# hemA, Glutamyl-tRNA reductase, Staphylococcus aureus

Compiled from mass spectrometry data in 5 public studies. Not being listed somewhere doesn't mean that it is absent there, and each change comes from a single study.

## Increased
  Staphylococcus aureus USA300 JE2 transposon mutants grown overnight in Todd Hewitt broth | Stk1 (pknB) disruption vs control sdrE disruption | 1.5x (n=4)
  S. aureus Newman cultured in TSB | crizotinib (0.5x MIC, 1 h) vs untreated | 1.5x (n=3)
  Staphylococcus aureus NCTC 8325 cultures in exponential growth phase | 0.39 µM I16 vs DMSO, exponential phase | 10x (n=3)
  Staphylococcus aureus NCTC 8325 cultures in exponential growth phase | 3.13 µM I16 vs DMSO, exponential phase | 17x (n=3)
  Staphylococcus aureus USA300 Lac (JE2) cells | 6 µM L15 (5 h) vs DMSO | 2.9x (n=4)

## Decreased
  cells of Staphylococcus aureus USA300 LAC grown in TSB | 6 h vs 3 h of growth | 2.6x (n=4)
  cells of Staphylococcus aureus USA300 LAC grown in TSB | 16 h vs 3 h of growth | 6.9x (n=4)